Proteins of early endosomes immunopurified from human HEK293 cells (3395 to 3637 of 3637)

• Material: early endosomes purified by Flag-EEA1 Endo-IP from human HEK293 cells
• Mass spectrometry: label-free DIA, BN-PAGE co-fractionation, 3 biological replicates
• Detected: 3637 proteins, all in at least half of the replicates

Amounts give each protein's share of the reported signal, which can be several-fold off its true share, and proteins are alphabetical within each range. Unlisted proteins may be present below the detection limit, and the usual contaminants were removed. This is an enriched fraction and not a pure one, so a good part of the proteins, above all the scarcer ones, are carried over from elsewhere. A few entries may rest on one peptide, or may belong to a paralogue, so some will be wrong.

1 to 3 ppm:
• AASDHPPT
• ABHD5
• AKAP10
• AKR1E2
• ALDH3B1/ALDH3A2
• ANO4
• ANXA3
• ARL3
• B3GLCT
• B4GALT4
• BET1
• BMS1/FILIP1
• C12orf76
• CALCB
• CBR4
• CCDC126
• CDK17
• CHPF2
• CLSTN2
• CNOT9
• COA7
• COPS6
• CRYAB
• DDAH2
• DDX6
• DLG3
• DNAJB2
• DNAJB6
• DOCK1
• DYNC1LI1
• EML2
• ENAH
• ENPP3
• ERC2/ERC1
• FAF1
• GALNT3
• GJC1
• GPAT4
• GPR180
• HNRNPUL2
• HTRA2
• KCNC1
• KHSRP/FUBP1
• LAMA1
• LYRM4
• LZTS1
• MAGOH/MAGOHB
• MBOAT2
• MEMO1
• MFSD14A
• MMP9
• MRPL13
• MRPS28
• MTMR1
• MYO1B
• NARS1
• NDUFC2
• NPTXR
• NXF1
• PACRGL
• PC
• PFKP
• PGM2
• PIKFYVE
• PIP4K2B
• PLIN3
• PLLP
• PNPO
• PON2
• PPME1
• PRKCH
• PRKD2
• PSMC3
• QARS1
• RETREG2
• RPL21
• RPS24
• RTL8C
• RUSF1
• SBF1
• SDF2L1
• SEC23A
• SEPTIN11
• SLC25A32
• SLC34A2
• SLC4A10/SLC4A7
• SMC1A
• SNRNP70
• SRRT
• TBC1D1
• TBC1D10B
• TMEM19
• TMEM263
• TRAPPC12
• TRAPPC8
• TSC2
• TTC1
• TTLL12
• TXLNG
• UAP1
• UBAP2L
• UMPS
• VARS1
• WASF3
• XPO1

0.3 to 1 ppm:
• AAMP
• ABCD3
• ACYP1
• ADAMTS2
• AHSA1
• AKT1
• ALDH18A1
• ALDH4A1
• AMY2A/AMY1B/AMY1C/…
• AP1M2
• ARFGEF2
• ATP5IF1
• BCAP29
• BLVRA
• C17orf75
• CACNG8
• CAPNS1
• CC2D1A
• CCDC63
• CKAP2
• CMTM5
• COA6
• COPG1
• CPNE2
• CRYBG2
• DCTN5
• DDX46
• DMAC2L
• DMKN
• DNAJB1
• DOCK7
• DPP9
• DTNBP1
• EIF1B/EIF1
• EIF2A
• EIF5
• ELFN1
• ENTPD3
• ERGIC2
• EWSR1
• FAM210A
• FAM98A
• FEZ1
• FMC1/LUC7L2
• GBE1
• GCDH
• GMFB
• GPAA1
• HAX1
• HOOK3
• IGSF1
• IL17RC
• ILDR2
• IMPA2
• ITSN2
• KLHL36
• LSM3
• MALSU1
• MAT2B
• MFN2/MFN1
• MFSD10
• MRM3
• MRPL43
• MRPL49
• MRPS27
• MVB12B
• MYO1D
• NASP
• NDUFS6
• NECTIN4
• NEFM
• NELFB
• NME6
• NOP56
• NOP58
• NPTX1
• NT5C3A
• OCC1
• PAFAH1B3
• PAPPA
• PCSK9
• PFKM
• PKP2
• PPP1R7
• PSMD12
• PSMD9
• PSME3
• PSPC1
• PYGM
• QDPR
• RABGAP1
• RBM14
• RBP1
• RCC1
• RELCH
• RELT
• RMDN1
• RRM2
• SCN5A
• SDF4
• SDHD
• SNCA
• SNRNP40
• SPTBN1
• SPTBN2
• TJP1
• TOGARAM1
• TOP1
• TSPAN17
• TUBA8
• TUBB6
• UBR5
• UCHL3
• UFSP2
• UGP2
• UPF1
• USP9X
• VSNL1
• WDR26
• YTHDF3/YTHDF1
• ZNF827

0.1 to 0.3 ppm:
• ALG9
• CDK4
• CLN6
• COQ7
• DPYSL2
• FRYL
• GDPD1
• GTF3A
• LEMD2
• MDK
• METTL15
• MIB1
• PTBP2
• S100A11
• VARS2
• VPS36
• ZNF48